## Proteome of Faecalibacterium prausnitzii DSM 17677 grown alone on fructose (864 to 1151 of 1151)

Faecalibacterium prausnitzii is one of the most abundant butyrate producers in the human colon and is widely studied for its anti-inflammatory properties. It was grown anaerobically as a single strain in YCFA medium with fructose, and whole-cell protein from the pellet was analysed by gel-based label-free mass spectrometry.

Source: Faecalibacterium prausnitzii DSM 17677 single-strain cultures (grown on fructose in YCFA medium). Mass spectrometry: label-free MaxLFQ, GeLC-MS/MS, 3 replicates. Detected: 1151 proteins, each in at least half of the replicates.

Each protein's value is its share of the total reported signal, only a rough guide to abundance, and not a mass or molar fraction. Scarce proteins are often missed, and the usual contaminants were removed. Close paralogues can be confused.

• glycosyl transferase (WP_005931105.1)	55 ppm
• type 1 glutamine amidotransferase-like domain-containing protein (WP_005930833.1)	55 ppm, seen in 2 of 3
• RNA-binding S4 domain-containing protein (WP_005933461.1)	54 ppm
• hypothetical protein (WP_005930493.1)	54 ppm
• hypothetical protein (WP_002575859.1)	54 ppm
• tRNA (guanosine(37)-N1)-methyltransferase TrmD (WP_005931800.1)	53 ppm, seen in 2 of 3
• heavy metal translocating P-type ATPase (WP_005932634.1)	53 ppm
• ROK family protein (WP_005934432.1)	53 ppm, seen in 2 of 3
• HD domain-containing protein (WP_005932887.1)	53 ppm
• hypothetical protein (WP_005929245.1)	53 ppm
• hypothetical protein (WP_099357172.1)	53 ppm
• QueT transporter family protein (WP_035394114.1)	52 ppm
• ABC transporter ATP-binding protein (WP_005931356.1)	52 ppm
• hypothetical protein (WP_050762771.1)	52 ppm
• GntR family transcriptional regulator (WP_035393704.1)	52 ppm
• alpha/beta fold hydrolase (WP_005934582.1)	52 ppm
• septum formation inhibitor Maf (WP_005932346.1)	51 ppm
• Holliday junction resolvase RuvX (WP_005935569.1)	51 ppm
• ABC transporter ATP-binding protein (WP_163397094.1)	51 ppm, seen in 2 of 3
• hypothetical protein (WP_163397092.1)	51 ppm
• deoxyguanosinetriphosphate triphosphohydrolase (WP_005930573.1)	51 ppm
• HAD hydrolase family protein (WP_005934363.1)	49 ppm
• response regulator transcription factor (WP_005935712.1)	49 ppm
• ROK family protein (WP_035393729.1)	49 ppm
• D-2-hydroxyacid dehydrogenase (WP_005932271.1)	49 ppm
• DNA topoisomerase (WP_005933111.1)	48 ppm, seen in 2 of 3
• UDP-N-acetylmuramate dehydrogenase (WP_005934317.1)	48 ppm
• fibronectin/fibrinogen-binding protein (WP_005934925.1)	48 ppm
• GNAT family N-acetyltransferase (WP_005932317.1)	48 ppm
• DNA polymerase I (WP_035393680.1)	47 ppm
• response regulator transcription factor (WP_035393378.1)	47 ppm
• ABC-F family ATP-binding cassette domain-containing protein (WP_005932868.1)	47 ppm, seen in 2 of 3
• tRNA threonylcarbamoyladenosine dehydratase (WP_035393308.1)	46 ppm
• GTP 3',8-cyclase MoaA (WP_005931898.1)	46 ppm, seen in 2 of 3
• hypothetical protein (WP_005933423.1)	46 ppm
• hypothetical protein (WP_005932857.1)	45 ppm, seen in 2 of 3
• phosphodiesterase (WP_005931821.1)	45 ppm, seen in 2 of 3
• BREX-1 system phosphatase PglZ type A (WP_005929841.1)	45 ppm
• NAD(P)/FAD-dependent oxidoreductase (WP_005929310.1)	45 ppm
• hypothetical protein (WP_005936353.1)	45 ppm
• Ig domain-containing protein (WP_005932164.1)	44 ppm
• amidohydrolase family protein (WP_005933024.1)	44 ppm, seen in 2 of 3
• endopeptidase La (WP_005932871.1)	44 ppm
• penicillin-binding protein (WP_099357203.1)	44 ppm
• RluA family pseudouridine synthase (WP_035393658.1)	44 ppm
• peptidase domain-containing ABC transporter (WP_005932148.1)	44 ppm
• gamma carbonic anhydrase family protein (WP_005929060.1)	43 ppm
• hypothetical protein (WP_005929682.1)	42 ppm
• insulinase family protein (WP_005933954.1)	42 ppm, seen in 2 of 3
• DUF1836 domain-containing protein (WP_005936372.1)	42 ppm, seen in 2 of 3
• DUF4300 family protein (WP_005930583.1)	42 ppm
• transglycosylase domain-containing protein (WP_005931481.1)	42 ppm, seen in 2 of 3
• RluA family pseudouridine synthase (WP_005934364.1)	41 ppm
• 2-dehydropantoate 2-reductase (WP_097771955.1)	41 ppm, seen in 2 of 3
• phosphatase (WP_005933828.1)	41 ppm
• amino acid ABC transporter ATP-binding protein (WP_005931791.1)	40 ppm
• 4Fe-4S binding protein (WP_005932619.1)	40 ppm
• transcriptional regulator (WP_005931038.1)	40 ppm
• hypothetical protein (WP_005934680.1)	40 ppm
• Fic family protein (WP_005931740.1)	40 ppm, seen in 2 of 3
• helix-turn-helix transcriptional regulator (WP_050762765.1)	40 ppm
• tRNA uridine-5-carboxymethylaminomethyl(34) synthesis enzyme MnmG (WP_005929166.1)	39 ppm, seen in 2 of 3
• selenide, water dikinase SelD (WP_035394059.1)	39 ppm, seen in 2 of 3
• hypothetical protein (WP_005933420.1)	39 ppm, seen in 2 of 3
• hypothetical protein (WP_005935595.1)	39 ppm
• serine O-acetyltransferase (WP_005929282.1)	39 ppm, seen in 2 of 3
• pectinesterase (WP_005934605.1)	38 ppm, seen in 2 of 3
• TrpR protein (WP_005934651.1)	38 ppm
• endonuclease MutS2 (WP_005934261.1)	38 ppm
• AAA family ATPase (WP_005928416.1)	38 ppm, seen in 2 of 3
• DUF4349 domain-containing protein (WP_005929344.1)	38 ppm
• tRNA-dihydrouridine synthase family protein (WP_005936449.1)	38 ppm
• TrkA family potassium uptake protein (WP_005935722.1)	37 ppm, seen in 2 of 3
• DUF1858 domain-containing protein (WP_005934504.1)	36 ppm
• restriction endonuclease EcoRI (WP_005934595.1)	36 ppm, seen in 2 of 3
• response regulator transcription factor (WP_005933046.1)	36 ppm, seen in 2 of 3
• shikimate kinase (WP_005928434.1)	36 ppm, seen in 2 of 3
• DUF1273 family protein (WP_005934775.1)	36 ppm, seen in 2 of 3
• lipase (WP_099357186.1)	36 ppm
• GNAT family N-acetyltransferase (WP_005935263.1)	36 ppm
• Crp/Fnr family transcriptional regulator (WP_097769964.1)	36 ppm
• chromosome segregation protein SMC (WP_099357237.1)	35 ppm
• S1 RNA-binding domain-containing protein (WP_099357220.1)	35 ppm
• CYTH domain-containing protein (WP_005934485.1)	35 ppm
• ATP synthase F0 subunit C (WP_005933085.1)	35 ppm, seen in 2 of 3
• helix-turn-helix transcriptional regulator (WP_005934745.1)	35 ppm
• cysteine desulfurase, partial (WP_035394251.1)	35 ppm
• anaerobic ribonucleoside-triphosphate reductase activating protein (WP_005934849.1)	34 ppm
• DUF4358 domain-containing protein (WP_005936519.1)	34 ppm, seen in 2 of 3
• ferrous iron transport protein B (WP_005929006.1)	34 ppm, seen in 2 of 3
• type II toxin-antitoxin system RelB/DinJ family antitoxin (WP_035393314.1)	34 ppm
• cysteine--tRNA ligase (WP_035394406.1)	34 ppm, seen in 2 of 3
• DUF4194 domain-containing protein (WP_005936600.1)	33 ppm, seen in 2 of 3
• 3-phosphoshikimate 1-carboxyvinyltransferase (WP_005928426.1)	33 ppm, seen in 2 of 3
• DUF4428 domain-containing protein (WP_005935430.1)	33 ppm
• Na/Pi cotransporter family protein (WP_005933862.1)	33 ppm
• preprotein translocase subunit SecE (WP_005931188.1)	33 ppm
• hypothetical protein (WP_005935210.1)	33 ppm
• ATP-dependent zinc metalloprotease FtsH (WP_005931562.1)	33 ppm
• tRNA (cytidine(34)-2'-O)-methyltransferase (WP_035394116.1)	32 ppm
• hypothetical protein (WP_005922680.1)	32 ppm
• winged helix-turn-helix transcriptional regulator (WP_005935186.1)	32 ppm
• hypothetical protein (WP_005935229.1)	32 ppm, seen in 2 of 3
• hypothetical protein (WP_005922661.1)	32 ppm
• rod shape-determining protein MreC (WP_099357213.1)	31 ppm, seen in 2 of 3
• ATP-binding protein (WP_005932028.1)	31 ppm, seen in 2 of 3
• DUF1643 domain-containing protein (WP_005935043.1)	31 ppm
• GGDEF domain-containing protein (WP_082210778.1)	31 ppm, seen in 2 of 3
• hypothetical protein (WP_005935125.1)	31 ppm, seen in 2 of 3
• DEAD/DEAH box helicase (WP_005934692.1)	30 ppm, seen in 2 of 3
• protein translocase subunit SecF (WP_005934336.1)	30 ppm
• UvrD-helicase domain-containing protein (WP_099357326.1)	30 ppm
• MBL fold metallo-hydrolase (WP_099357291.1)	29 ppm, seen in 2 of 3
• fructose-bisphosphatase class III (WP_035395016.1)	29 ppm, seen in 2 of 3
• type II toxin-antitoxin system RelE/ParE family toxin (WP_005929667.1)	29 ppm
• BREX-1 system adenine-specific DNA-methyltransferase PglX (WP_005929847.1)	29 ppm
• homoserine O-succinyltransferase (WP_005935244.1)	29 ppm, seen in 2 of 3
• acyl-ACP thioesterase (WP_035394076.1)	29 ppm
• helix-turn-helix transcriptional regulator (WP_005933361.1)	29 ppm
• cyclic pyranopterin monophosphate synthase MoaC (WP_005931901.1)	29 ppm
• helix-turn-helix transcriptional regulator (WP_005929794.1)	29 ppm
• helix-turn-helix domain-containing protein (WP_005928624.1)	28 ppm
• MoxR family ATPase (WP_035393769.1)	28 ppm, seen in 2 of 3
• ABC transporter ATP-binding protein (WP_005933713.1)	28 ppm
• ANTAR domain-containing protein (WP_099357171.1)	28 ppm, seen in 2 of 3
• hypothetical protein (WP_005929220.1)	28 ppm, seen in 2 of 3
• carbohydrate ABC transporter substrate-binding protein (WP_035394859.1)	28 ppm, seen in 2 of 3
• protein BmrU (WP_035394383.1)	27 ppm, seen in 2 of 3
• adenine deaminase (WP_099357211.1)	27 ppm, seen in 2 of 3
• DNA recombination protein RmuC (WP_005930953.1)	27 ppm
• 4Fe-4S dicluster domain-containing protein (WP_005928722.1)	27 ppm, seen in 2 of 3
• leucine-rich repeat domain-containing protein (WP_035393580.1)	27 ppm, seen in 2 of 3
• SMC-Scp complex subunit ScpB (WP_005932660.1)	27 ppm
• GNAT family N-acetyltransferase (WP_099357337.1)	27 ppm
• hypothetical protein (WP_099357199.1)	27 ppm
• response regulator transcription factor (WP_005929827.1)	27 ppm, seen in 2 of 3
• hypothetical protein (WP_005934840.1)	27 ppm, seen in 2 of 3
• D-alanyl-D-alanine carboxypeptidase (WP_005929062.1)	27 ppm, seen in 2 of 3
• hypothetical protein (WP_005922678.1)	27 ppm
• hypothetical protein (WP_005930289.1)	26 ppm
• type II toxin-antitoxin system RelE/ParE family toxin (WP_099357335.1)	26 ppm
• PTS sugar transporter subunit IIB (WP_005936626.1)	26 ppm
• DUF262 domain-containing protein (WP_005934770.1)	26 ppm, seen in 2 of 3
• ABC transporter ATP-binding protein (WP_005935190.1)	26 ppm, seen in 2 of 3
• glycoside hydrolase family 2 (WP_005934068.1)	26 ppm
• SDR family oxidoreductase (WP_035394644.1)	26 ppm, seen in 2 of 3
• DUF4981 domain-containing protein (WP_005930594.1)	25 ppm
• ATP-binding protein (WP_005932402.1)	25 ppm
• BMP family ABC transporter substrate-binding protein (WP_035394800.1)	25 ppm, seen in 2 of 3
• DUF5046 domain-containing protein (WP_005930427.1)	25 ppm, seen in 2 of 3
• peptidylprolyl isomerase (WP_035394906.1)	25 ppm, seen in 2 of 3
• ABC transporter ATP-binding protein (WP_005935731.1)	25 ppm, seen in 2 of 3
• response regulator (WP_005931723.1)	25 ppm, seen in 2 of 3
• WP_035393754.1	24 ppm
• tRNA and rRNA cytosine-C5-methylase (WP_097772283.1)	24 ppm, seen in 2 of 3
• 5-bromo-4-chloroindolyl phosphate hydrolysis protein (WP_099357223.1)	24 ppm, seen in 2 of 3
• tRNA pseudouridine(55) synthase TruB (WP_035394168.1)	24 ppm, seen in 2 of 3
• DUF1835 domain-containing protein (WP_035393624.1)	24 ppm, seen in 2 of 3
• glycosyltransferase family 2 protein (WP_005931111.1)	24 ppm, seen in 2 of 3
• DUF3048 domain-containing protein (WP_005929602.1)	24 ppm, seen in 2 of 3
• recombinase family protein (WP_005929368.1)	24 ppm, seen in 2 of 3
• glycoside hydrolase family 2 (WP_005930084.1)	24 ppm
• 1,4-alpha-glucan branching protein GlgB (WP_005933102.1)	24 ppm, seen in 2 of 3
• large conductance mechanosensitive channel protein MscL (WP_005935290.1)	24 ppm
• ketopantoate reductase family protein (WP_035393752.1)	24 ppm, seen in 2 of 3
• type I restriction endonuclease subunit R (WP_005934771.1)	24 ppm, seen in 2 of 3
• patatin-like phospholipase family protein (WP_005928713.1)	23 ppm, seen in 2 of 3
• D-alanyl-D-alanine carboxypeptidase (WP_005935129.1)	23 ppm, seen in 2 of 3
• SAM-dependent DNA methyltransferase (WP_005936070.1)	23 ppm, seen in 2 of 3
• polysaccharide biosynthesis protein (WP_035394516.1)	23 ppm, seen in 2 of 3
• ABC transporter ATP-binding protein (WP_005929450.1)	22 ppm
• NAD(P)H-hydrate dehydratase (WP_005932263.1)	22 ppm, seen in 2 of 3
• type II toxin-antitoxin system RelE/ParE family toxin (WP_005936536.1)	22 ppm
• methyltransferase domain-containing protein (WP_005934691.1)	22 ppm, seen in 2 of 3
• SPFH domain-containing protein (WP_005932167.1)	21 ppm, seen in 2 of 3
• DUF975 family protein (WP_005932373.1)	21 ppm, seen in 2 of 3
• hypothetical protein (WP_005935873.1)	21 ppm, seen in 2 of 3
• RluA family pseudouridine synthase (WP_005929102.1)	21 ppm, seen in 2 of 3
• CDP-diacylglycerol--glycerol-3-phosphate 3-phosphatidyltransferase (WP_005934882.1)	21 ppm
• PASTA domain-containing protein (WP_035394404.1)	21 ppm, seen in 2 of 3
• DUF1016 domain-containing protein (WP_035394277.1)	21 ppm, seen in 2 of 3
• O-acetyl-ADP-ribose deacetylase (WP_005934754.1)	21 ppm, seen in 2 of 3
• amino acid ABC transporter permease (WP_005935340.1)	20 ppm, seen in 2 of 3
• conjugal transfer protein TraE (WP_005934789.1)	20 ppm, seen in 2 of 3
• helix-turn-helix transcriptional regulator (WP_005929949.1)	20 ppm, seen in 2 of 3
• Gfo/Idh/MocA family oxidoreductase (WP_035393742.1)	20 ppm, seen in 2 of 3
• Cof-type HAD-IIB family hydrolase (WP_097770458.1)	20 ppm, seen in 2 of 3
• DNA cytosine methyltransferase (WP_035393721.1)	20 ppm, seen in 2 of 3
• hypothetical protein (WP_005929767.1)	20 ppm
• site-specific DNA-methyltransferase (WP_005928948.1)	20 ppm, seen in 2 of 3
• ferric uptake regulator, FUR family (WP_005933149.1)	20 ppm, seen in 2 of 3
• GntR family transcriptional regulator (WP_035394499.1)	20 ppm
• DUF370 domain-containing protein (WP_005932684.1)	19 ppm
• holo-ACP synthase (WP_005936455.1)	19 ppm
• PASTA domain-containing protein (WP_005930064.1)	19 ppm
• NAD-dependent epimerase/dehydratase family protein (WP_005931087.1)	19 ppm, seen in 2 of 3
• PadR family transcriptional regulator (WP_005936428.1)	19 ppm
• chorismate synthase (WP_005928437.1)	19 ppm, seen in 2 of 3
• MarR family transcriptional regulator (WP_035393226.1)	18 ppm
• cadmium-translocating P-type ATPase (WP_005928732.1)	18 ppm, seen in 2 of 3
• hypothetical protein (WP_097773328.1)	18 ppm, seen in 2 of 3
• DNA mismatch repair endonuclease MutL (WP_005934383.1)	18 ppm
• DUF4065 domain-containing protein (WP_035394022.1)	18 ppm
• sugar transporter (WP_005928840.1)	18 ppm
• tRNA uridine-5-carboxymethylaminomethyl(34) synthesis GTPase MnmE (WP_005929161.1)	17 ppm, seen in 2 of 3
• AAA family ATPase (WP_005936598.1)	17 ppm
• RIP metalloprotease RseP (WP_099357204.1)	17 ppm, seen in 2 of 3
• DUF1819 family protein (WP_007882141.1)	17 ppm, seen in 2 of 3
• YifB family Mg chelatase-like AAA ATPase (WP_005933402.1)	17 ppm, seen in 2 of 3
• single-stranded-DNA-specific exonuclease RecJ (WP_005933430.1)	16 ppm, seen in 2 of 3
• exodeoxyribonuclease VII small subunit (WP_005933705.1)	16 ppm
• alpha/beta hydrolase (WP_005928782.1)	16 ppm, seen in 2 of 3
• ferrous iron transport protein A (WP_005931321.1)	16 ppm
• pyridoxal-phosphate dependent enzyme (WP_005934933.1)	15 ppm, seen in 2 of 3
• FtsX-like permease family protein (WP_099357296.1)	15 ppm
• MurR/RpiR family transcriptional regulator (WP_005934417.1)	15 ppm, seen in 2 of 3
• glycosyltransferase family 2 protein (WP_005929329.1)	15 ppm, seen in 2 of 3
• DNA primase (WP_005930570.1)	15 ppm, seen in 2 of 3
• hypothetical protein (WP_005934592.1)	15 ppm, seen in 2 of 3
• crossover junction endodeoxyribonuclease RuvC (WP_005934868.1)	14 ppm, seen in 2 of 3
• NAD(P)H-hydrate epimerase (WP_005934063.1)	14 ppm, seen in 2 of 3
• acetolactate synthase small subunit (WP_005929350.1)	14 ppm, seen in 2 of 3
• type II toxin-antitoxin system RelB/DinJ family antitoxin (WP_005931018.1)	14 ppm
• transcription-repair coupling factor (WP_005930169.1)	14 ppm
• hypothetical protein (WP_002569224.1)	14 ppm, seen in 2 of 3
• GntR family transcriptional regulator (WP_005933142.1)	13 ppm
• ATP-binding cassette domain-containing protein (WP_005932997.1)	13 ppm, seen in 2 of 3
• DUF348 domain-containing protein (WP_035393517.1)	13 ppm, seen in 2 of 3
• 4Fe-4S binding protein (WP_005934051.1)	13 ppm, seen in 2 of 3
• signaling protein consisting of a modified GGDEF domain and a DHH domain protein (WP_099357315.1)	13 ppm, seen in 2 of 3
• hypothetical protein (WP_005930729.1)	12 ppm
• type II toxin-antitoxin system RelE/ParE family toxin (WP_099357206.1)	12 ppm
• 1-acyl-sn-glycerol-3-phosphate acyltransferase (WP_005929305.1)	12 ppm
• helix-turn-helix transcriptional regulator (WP_005929427.1)	12 ppm, seen in 2 of 3
• ABC transporter ATP-binding protein (WP_099357178.1)	12 ppm, seen in 2 of 3
• hypothetical protein (WP_005922659.1)	12 ppm, seen in 2 of 3
• hypothetical protein (WP_005922682.1)	12 ppm
• pheromone binding protein (WP_005932706.1)	12 ppm, seen in 2 of 3
• helix-turn-helix domain-containing protein (WP_005933799.1)	11 ppm, seen in 2 of 3
• hypothetical protein (WP_157747402.1)	11 ppm, seen in 2 of 3
• hypothetical protein (WP_005930014.1)	11 ppm, seen in 2 of 3
• 8-oxo-dGTP diphosphatase (WP_099357347.1)	11 ppm, seen in 2 of 3
• DEAD/DEAH box helicase family protein (WP_005929521.1)	11 ppm, seen in 2 of 3
• hypothetical protein (WP_005935139.1)	10 ppm, seen in 2 of 3
• glutamate synthase large subunit (WP_147585143.1)	10 ppm
• hypothetical protein (WP_005930433.1)	10 ppm, seen in 2 of 3
• ATP-dependent DNA helicase (WP_035394656.1)	10 ppm, seen in 2 of 3
• ribonuclease P protein component (WP_035393239.1)	10 ppm, seen in 2 of 3
• oleate hydratase (WP_035394050.1)	9.7 ppm, seen in 2 of 3
• HlyD family efflux transporter periplasmic adaptor subunit (WP_005933163.1)	9.2 ppm, seen in 2 of 3
• ABC transporter ATP-binding protein (WP_005931941.1)	9.1 ppm, seen in 2 of 3
• pyruvate kinase (WP_147585144.1)	9 ppm, seen in 2 of 3
• IreB family regulatory phosphoprotein (WP_005936452.1)	8.9 ppm, seen in 2 of 3
• type II toxin-antitoxin system RelE/ParE family toxin (WP_005935269.1)	8.9 ppm
• hypothetical protein (WP_035394436.1)	8.6 ppm, seen in 2 of 3
• efflux RND transporter permease subunit (WP_005929026.1)	8.5 ppm
• UvrD-helicase domain-containing protein (WP_005935561.1)	8.2 ppm, seen in 2 of 3
• putative ABC transporter permease (WP_005934713.1)	8.1 ppm, seen in 2 of 3
• hypothetical protein (WP_035393781.1)	7.8 ppm, seen in 2 of 3
• hypothetical protein (WP_005934531.1)	7.7 ppm
• DNA polymerase III subunit alpha (WP_005934311.1)	7.3 ppm, seen in 2 of 3
• DEAD/DEAH box helicase (WP_035394986.1)	7.2 ppm, seen in 2 of 3
• leucine-rich repeat domain-containing protein (WP_005931212.1)	7.1 ppm, seen in 2 of 3
• response regulator (WP_005934101.1)	7.1 ppm, seen in 2 of 3
• ABC transporter permease (WP_005932223.1)	7 ppm, seen in 2 of 3
• ATP-binding protein (WP_005935564.1)	6.9 ppm, seen in 2 of 3
• GTP-binding protein (WP_005932260.1)	6.6 ppm, seen in 2 of 3
• hypothetical protein (WP_005936339.1)	6.5 ppm, seen in 2 of 3
• methylase (WP_097773713.1)	6.4 ppm, seen in 2 of 3
• excinuclease ABC subunit UvrA (WP_099357306.1)	6.4 ppm, seen in 2 of 3
• hypothetical protein (WP_005934511.1)	6.3 ppm, seen in 2 of 3
• HAMP domain-containing histidine kinase (WP_099357272.1)	6.2 ppm, seen in 2 of 3
• DNA translocase FtsK (WP_035393724.1)	6.2 ppm, seen in 2 of 3
• helix-turn-helix transcriptional regulator (WP_035301280.1)	5.4 ppm, seen in 2 of 3
• N-domain protein, SNF2 family (WP_005930240.1)	5.4 ppm, seen in 2 of 3
• prolipoprotein diacylglyceryl transferase (WP_005933951.1)	5.1 ppm, seen in 2 of 3
• magnesium transporter (WP_005932315.1)	4.9 ppm, seen in 2 of 3
• sodium-dependent transporter (WP_005934460.1)	4.6 ppm, seen in 2 of 3
• ABC transporter permease (WP_005930997.1)	4.4 ppm, seen in 2 of 3
• helix-turn-helix transcriptional regulator (WP_005936213.1)	4.2 ppm, seen in 2 of 3
• DEAD/DEAH box helicase (WP_005936124.1)	4 ppm, seen in 2 of 3
• ABC transporter ATP-binding protein (WP_005929453.1)	4 ppm, seen in 2 of 3
• hypothetical protein (WP_005935445.1)	3.2 ppm, seen in 2 of 3
• hypothetical protein (WP_005928761.1)	2.7 ppm, seen in 2 of 3
• MATE family efflux transporter (WP_050762769.1)	1.7 ppm, seen in 2 of 3
• sugar transporter (WP_005928834.1)	1.3 ppm, seen in 2 of 3
• MMPL family transporter (WP_005935321.1)	1.1 ppm, seen in 2 of 3
• PolC-type DNA polymerase III (WP_005933863.1)	0.9 ppm, seen in 2 of 3